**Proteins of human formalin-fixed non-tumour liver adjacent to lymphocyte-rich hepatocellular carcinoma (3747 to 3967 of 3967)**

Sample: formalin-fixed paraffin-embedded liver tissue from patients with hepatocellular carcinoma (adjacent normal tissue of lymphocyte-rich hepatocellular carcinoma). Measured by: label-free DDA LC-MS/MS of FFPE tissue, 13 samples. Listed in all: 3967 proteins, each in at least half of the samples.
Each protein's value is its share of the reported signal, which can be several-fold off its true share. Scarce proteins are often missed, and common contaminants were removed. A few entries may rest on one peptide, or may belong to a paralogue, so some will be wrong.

RRS1 (Ribosome biogenesis regulatory protein homolog): 0.9 ppm; KDM1A (Lysine-specific histone demethylase 1A): 0.89 ppm; MDN1 (Midasin): 0.89 ppm; F10 (Coagulation factor X): 0.89 ppm; HELZ2 (3'-5' exoribonuclease HELZ2): 0.89 ppm; PCDHGC4 (Protocadherin gamma-C4): 0.89 ppm; PLXNB1 (Plexin-B1): 0.88 ppm; SMARCA1 (SWI/SNF-related matrix-associated actin-dependent regulator of chromatin subfamily A member 1): 0.88 ppm; NAA20 (N-alpha-acetyltransferase 20): 0.88 ppm; ARHGEF5 (Rho guanine nucleotide exchange factor 5): 0.87 ppm; ETNPPL (Ethanolamine-phosphate phospho-lyase): 0.87 ppm; TSC22D4 (TSC22 domain family protein 4): 0.87 ppm; NHSL3 (NHS-like protein 3): 0.87 ppm; ACTA1 (Actin, alpha skeletal muscle): 0.87 ppm; PBXIP1 (Pre-B-cell leukemia transcription factor-interacting protein 1): 0.86 ppm; SLC25A25 (Mitochondrial adenyl nucleotide antiporter SLC25A25): 0.86 ppm; ENPP4 (Bis(5'-adenosyl)-triphosphatase ENPP4): 0.84 ppm; LPCAT1 (Lysophosphatidylcholine acyltransferase 1): 0.84 ppm; UBAC1 (Ubiquitin-associated domain-containing protein 1): 0.84 ppm; ARF5 (ADP-ribosylation factor 5): 0.84 ppm; SELENOF (Selenoprotein F): 0.84 ppm; NMT2 (Glycylpeptide N-tetradecanoyltransferase 2): 0.83 ppm; UPF3B (Regulator of nonsense transcripts 3B): 0.83 ppm.
TMEM256 (Transmembrane protein 256): 0.82 ppm; THEMIS2 (Protein THEMIS2): 0.82 ppm; EPB41L5 (Band 4.1-like protein 5): 0.82 ppm; FNDC3A (Fibronectin type-III domain-containing protein 3A): 0.82 ppm; SLC30A1 (Proton-coupled zinc antiporter SLC30A1): 0.82 ppm; CRNKL1 (Crooked neck-like protein 1): 0.81 ppm; DDX3Y (ATP-dependent RNA helicase DDX3Y): 0.81 ppm; CACNA1F (Voltage-dependent L-type calcium channel subunit alpha-1F): 0.81 ppm; DR1 (Protein Dr1): 0.81 ppm; TPPP3 (Tubulin polymerization-promoting protein family member 3): 0.8 ppm; GGA2 (ADP-ribosylation factor-binding protein GGA2): 0.8 ppm; BIN2 (Bridging integrator 2): 0.8 ppm; PEA15 (Astrocytic phosphoprotein PEA-15): 0.8 ppm; WDR43 (WD repeat-containing protein 43): 0.79 ppm; ZNF512 (Zinc finger protein 512): 0.79 ppm; NUP160 (Nuclear pore complex protein Nup160): 0.79 ppm; CKAP5 (Cytoskeleton-associated protein 5): 0.79 ppm; LANCL2 (LanC-like protein 2): 0.78 ppm; SELENOP (Selenoprotein P): 0.78 ppm; EXOG (Nuclease EXOG, mitochondrial): 0.78 ppm; CLPTM1L (Lipid scramblase CLPTM1L): 0.78 ppm; CRABP2 (Cellular retinoic acid-binding protein 2): 0.78 ppm; SRA1 (Steroid receptor RNA activator 1): 0.78 ppm.
TM9SF4 (Transmembrane 9 superfamily member 4): 0.77 ppm; PLCB3 (1-phosphatidylinositol 4,5-bisphosphate phosphodiesterase beta-3): 0.77 ppm; POLR2H (DNA-directed RNA polymerases I, II, and III subunit RPABC3): 0.77 ppm; TRIM22 (E3 ubiquitin-protein ligase TRIM22): 0.77 ppm; SGK3 (Serine/threonine-protein kinase Sgk3): 0.76 ppm; RABL6 (Rab-like protein 6): 0.76 ppm; ITGAX (Integrin alpha-X): 0.75 ppm; CD99L2 (CD99 antigen-like protein 2): 0.75 ppm; PLEKHA5 (Pleckstrin homology domain-containing family A member 5): 0.75 ppm; PPP1R12A (Protein phosphatase 1 regulatory subunit 12A): 0.74 ppm; AGO1 (Protein argonaute-1): 0.74 ppm; STX11 (Syntaxin-11): 0.73 ppm; CYP7A1 (Cytochrome P450 7A1): 0.73 ppm; SRSF11 (Serine/arginine-rich splicing factor 11): 0.73 ppm; ZFP91 (E3 ubiquitin-protein ligase ZFP91): 0.73 ppm; CNOT3 (CCR4-NOT transcription complex subunit 3): 0.72 ppm; MPLKIP (M-phase-specific PLK1-interacting protein): 0.72 ppm; SLC23A1 (Solute carrier family 23 member 1): 0.72 ppm; PRKCH (Protein kinase C eta type): 0.72 ppm; LMF1 (Lipase maturation factor 1): 0.72 ppm; C8A (Complement component C8 alpha chain): 0.72 ppm; GABARAPL2 (Gamma-aminobutyric acid receptor-associated protein-like 2): 0.72 ppm; TRAPPC2L (Trafficking protein particle complex subunit 2-like protein): 0.72 ppm.
MMTAG2 (Multiple myeloma tumor-associated protein 2): 0.71 ppm; TDO2 (Tryptophan 2,3-dioxygenase): 0.71 ppm; EFL1 (Elongation factor-like GTPase 1): 0.71 ppm; HEXIM1 (Protein HEXIM1): 0.71 ppm; CDK6 (Cyclin-dependent kinase 6): 0.7 ppm; EMC3 (ER membrane protein complex subunit 3): 0.7 ppm; MRPL53 (Large ribosomal subunit protein mL53): 0.7 ppm; CCNK (Cyclin-K): 0.7 ppm; HNF4A (Hepatocyte nuclear factor 4-alpha): 0.69 ppm; DUS3L (tRNA-dihydrouridine(47) synthase [NAD(P)(+)]-like): 0.69 ppm; BAK1 (Bcl-2 homologous antagonist/killer): 0.69 ppm; KHDRBS3 (KH domain-containing, RNA-binding, signal transduction-associated protein 3): 0.68 ppm; MRRF (Ribosome-recycling factor, mitochondrial): 0.68 ppm; OS9 (Protein OS-9): 0.68 ppm; UBAP2L (Ubiquitin-associated protein 2-like): 0.68 ppm; MTHFD1L (Monofunctional C1-tetrahydrofolate synthase, mitochondrial): 0.68 ppm; LACC1 (Purine nucleoside phosphorylase LACC1): 0.67 ppm; COG1 (Conserved oligomeric Golgi complex subunit 1): 0.67 ppm; EPS15L1 (Epidermal growth factor receptor substrate 15-like 1): 0.66 ppm; RFC5 (Replication factor C subunit 5): 0.65 ppm; RBM6 (RNA-binding protein 6): 0.65 ppm; COG4 (Conserved oligomeric Golgi complex subunit 4): 0.65 ppm; RXRA (Retinoic acid receptor RXR-alpha): 0.65 ppm.
NUDT2 (Bis(5'-nucleosyl)-tetraphosphatase [asymmetrical]): 0.65 ppm; IRF6 (Interferon regulatory factor 6): 0.64 ppm; CDK4 (Cyclin-dependent kinase 4): 0.64 ppm; NR2C2AP (Nuclear receptor 2C2-associated protein): 0.64 ppm; BBS9 (Protein PTHB1): 0.64 ppm; CPSF4 (Cleavage and polyadenylation specificity factor subunit 4): 0.63 ppm; SRP19 (Signal recognition particle 19 kDa protein): 0.63 ppm; DYNLT1 (Dynein light chain Tctex-type 1): 0.63 ppm; DDX54 (ATP-dependent RNA helicase DDX54): 0.63 ppm; MTPN (Myotrophin): 0.63 ppm; LTBP2 (Latent-transforming growth factor beta-binding protein 2): 0.63 ppm; WDR70 (WD repeat-containing protein 70): 0.62 ppm; TBL3 (Transducin beta-like protein 3): 0.6 ppm; PATL1 (Protein PAT1 homolog 1): 0.6 ppm; NUP35 (Nucleoporin NUP35): 0.6 ppm; RPL22L1 (Ribosomal protein eL22-like): 0.59 ppm; AMDHD2 (N-acetylglucosamine-6-phosphate deacetylase): 0.59 ppm; NSUN5 (28S rRNA (cytosine-C(5))-methyltransferase): 0.59 ppm; DOP1B (Protein DOP1B): 0.58 ppm; FBXO2 (F-box only protein 2): 0.58 ppm; HAT1 (Histone acetyltransferase type B catalytic subunit): 0.58 ppm; DDX47 (Probable ATP-dependent RNA helicase DDX47): 0.57 ppm; HSPA14 (Heat shock 70 kDa protein 14): 0.57 ppm.
CNOT11 (CCR4-NOT transcription complex subunit 11): 0.57 ppm; CAMK2G (Calcium/calmodulin-dependent protein kinase type II subunit gamma): 0.56 ppm; PPP1R1A (Protein phosphatase 1 regulatory subunit 1A): 0.56 ppm; NGLY1 (Peptide-N(4)-(N-acetyl-beta-glucosaminyl)asparagine amidase): 0.56 ppm; ABLIM1 (Actin-binding LIM protein 1): 0.55 ppm; RPL19 (Large ribosomal subunit protein eL19): 0.55 ppm; WASHC5 (WASH complex subunit 5): 0.55 ppm; NIP7 (60S ribosome subunit biogenesis protein NIP7 homolog): 0.54 ppm; CYRIA (CYFIP-related Rac1 interactor A): 0.54 ppm; VPS50 (Syndetin): 0.54 ppm; SMYD5 (Protein-lysine N-trimethyltransferase SMYD5): 0.53 ppm; VAMP3 (Vesicle-associated membrane protein 3): 0.53 ppm; PYCR1 (Pyrroline-5-carboxylate reductase 1, mitochondrial): 0.53 ppm; PCBD2 (Pterin-4-alpha-carbinolamine dehydratase 2): 0.53 ppm; HLA-DQA1 (HLA class II histocompatibility antigen, DQ alpha 1 chain): 0.52 ppm; DNAAF5 (Dynein axonemal assembly factor 5): 0.52 ppm; LAMTOR5 (Ragulator complex protein LAMTOR5): 0.51 ppm; PEG10 (Retrotransposon-derived protein PEG10): 0.51 ppm; ZKSCAN1 (Zinc finger protein with KRAB and SCAN domains 1): 0.5 ppm; GFM2 (Ribosome-releasing factor 2, mitochondrial): 0.5 ppm; MIOS (GATOR2 complex protein MIOS): 0.49 ppm; ASCC1 (Activating signal cointegrator 1 complex subunit 1): 0.49 ppm; ABHD5 (1-acylglycerol-3-phosphate O-acyltransferase ABHD5): 0.49 ppm.
MKI67 (Proliferation marker protein Ki-67): 0.48 ppm; STX16 (Syntaxin-16): 0.48 ppm; GZMM (Granzyme M): 0.48 ppm; PFKM (ATP-dependent 6-phosphofructokinase, muscle type): 0.48 ppm; SUPT6H (Transcription elongation factor SPT6): 0.48 ppm; NOS1AP (Carboxyl-terminal PDZ ligand of neuronal nitric oxide synthase protein): 0.48 ppm; ABI3 (ABI gene family member 3): 0.47 ppm; XPO5 (Exportin-5): 0.47 ppm; NKIRAS1 (NF-kappa-B inhibitor-interacting Ras-like protein 1): 0.47 ppm; TBRG4 (FAST kinase domain-containing protein 4): 0.47 ppm; DPF2 (Zinc finger protein ubi-d4): 0.47 ppm; GRTP1 (Growth hormone-regulated TBC protein 1): 0.46 ppm; ZPR1 (Zinc finger protein ZPR1): 0.46 ppm; NCKIPSD (NCK-interacting protein with SH3 domain): 0.45 ppm; NUP37 (Nucleoporin Nup37): 0.45 ppm; SPAST (Spastin): 0.44 ppm; TRIP12 (E3 ubiquitin-protein ligase TRIP12): 0.44 ppm; GIMAP7 (GTPase IMAP family member 7): 0.43 ppm; PRKCA (Protein kinase C alpha type): 0.43 ppm; OSBPL11 (Oxysterol-binding protein-related protein 11): 0.43 ppm; SEMA3B (Semaphorin-3B): 0.43 ppm; ASB9 (Ankyrin repeat and SOCS box protein 9): 0.42 ppm; TOMM34 (Mitochondrial import receptor subunit TOM34): 0.42 ppm.
ITGA3 (Integrin alpha-3): 0.42 ppm; TLR2 (Toll-like receptor 2): 0.42 ppm; RBM28 (RNA-binding protein 28): 0.41 ppm; ITGAL (Integrin alpha-L): 0.41 ppm; SRPK1 (SRSF protein kinase 1): 0.4 ppm; ECSIT (Evolutionarily conserved signaling intermediate in Toll pathway, mitochondrial): 0.39 ppm; LTBP1 (Latent-transforming growth factor beta-binding protein 1): 0.39 ppm; ANKRD22 (Ankyrin repeat domain-containing protein 22): 0.39 ppm; TEX10 (Testis-expressed protein 10): 0.38 ppm; ARHGEF7 (Rho guanine nucleotide exchange factor 7): 0.38 ppm; CSTF2 (Cleavage stimulation factor subunit 2): 0.37 ppm; MEST (Mesoderm-specific transcript homolog protein): 0.37 ppm; CCDC43 (Coiled-coil domain-containing protein 43): 0.37 ppm; CHKB (Choline/ethanolamine kinase): 0.36 ppm; DEFA1 (Neutrophil defensin 1): 0.36 ppm; SULT1C2 (Sulfotransferase 1C2): 0.35 ppm; PROCR (Endothelial protein C receptor): 0.35 ppm; DDX60 (Probable ATP-dependent RNA helicase DDX60): 0.33 ppm; C11orf96 (Uncharacterized protein C11orf96): 0.33 ppm; LIN28B (Protein lin-28 homolog B): 0.33 ppm; FKBP10 (Peptidyl-prolyl cis-trans isomerase FKBP10): 0.33 ppm; NUP58 (Nucleoporin p58/p45): 0.32 ppm; TPRG1L (Tumor protein p63-regulated gene 1-like protein): 0.31 ppm.
TAF6L (TAF6-like RNA polymerase II p300/CBP-associated factor-associated factor 65 kDa subunit 6L): 0.31 ppm; GTF3C1 (General transcription factor 3C polypeptide 1): 0.31 ppm; WDFY4 (WD repeat- and FYVE domain-containing protein 4): 0.31 ppm; UBR5 (E3 ubiquitin-protein ligase UBR5): 0.3 ppm; CAP2 (Adenylyl cyclase-associated protein 2): 0.29 ppm; MROH1 (Maestro heat-like repeat-containing protein family member 1): 0.28 ppm; PIGK (GPI-anchor transamidase): 0.28 ppm; CCDC6 (Coiled-coil domain-containing protein 6): 0.28 ppm; RANBP2 (E3 SUMO-protein ligase RanBP2): 0.28 ppm; PAK1IP1 (p21-activated protein kinase-interacting protein 1): 0.27 ppm; AZU1 (Azurocidin): 0.27 ppm; PLEKHA1 (Pleckstrin homology domain-containing family A member 1): 0.25 ppm; ADISSP (Adipose-secreted signaling protein): 0.25 ppm; OXNAD1 (Oxidoreductase NAD-binding domain-containing protein 1): 0.25 ppm; PHF14 (PHD finger protein 14): 0.25 ppm; PPP1R9B (Neurabin-2): 0.25 ppm; UBQLN4 (Ubiquilin-4): 0.24 ppm; TNFAIP8L2 (Tumor necrosis factor alpha-induced protein 8-like protein 2): 0.23 ppm; PRKCI (Protein kinase C iota type): 0.23 ppm; GTF2A1 (Transcription initiation factor IIA subunit 1): 0.23 ppm; CNIH4 (Protein cornichon homolog 4): 0.22 ppm; MARS2 (Methionine--tRNA ligase, mitochondrial): 0.21 ppm; CCL21 (C-C motif chemokine 21): 0.2 ppm.
GTF2E1 (General transcription factor IIE subunit 1): 0.19 ppm; CDC40 (Pre-mRNA-processing factor 17): 0.19 ppm; NUMB (Protein numb homolog): 0.18 ppm; THEM4 (Acyl-coenzyme A thioesterase THEM4): 0.18 ppm; RRM2B (Ribonucleoside-diphosphate reductase subunit M2 B): 0.17 ppm; GRB7 (Growth factor receptor-bound protein 7): 0.17 ppm; CD8A (T-cell surface glycoprotein CD8 alpha chain): 0.17 ppm; NT5DC3 (5'-nucleotidase domain-containing protein 3): 0.17 ppm; GLMN (Glomulin): 0.15 ppm; USP15 (Ubiquitin carboxyl-terminal hydrolase 15): 0.15 ppm; BRD10 (Uncharacterized bromodomain-containing protein 10): 0.15 ppm; GPC3 (Glypican-3): 0.12 ppm; GRIPAP1 (GRIP1-associated protein 1): 0.11 ppm; APBB1IP (Amyloid beta A4 precursor protein-binding family B member 1-interacting protein): 0.078 ppm.